**Zea mays Chlorophyll a-b binding protein 1, chloroplastic (CAB1)**

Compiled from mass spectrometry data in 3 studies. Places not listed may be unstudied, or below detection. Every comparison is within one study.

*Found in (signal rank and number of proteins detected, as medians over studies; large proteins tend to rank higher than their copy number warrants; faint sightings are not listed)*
leaf: rank 18 of 1200 (1 study)
leaf (Zea mays with Bipolaris maydis): rank 56 of 680 (1 study)

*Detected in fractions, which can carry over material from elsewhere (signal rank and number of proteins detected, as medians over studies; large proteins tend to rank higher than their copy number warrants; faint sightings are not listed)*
leaf, depleted of abundant proteins: rank 220 of 2100 (1 study)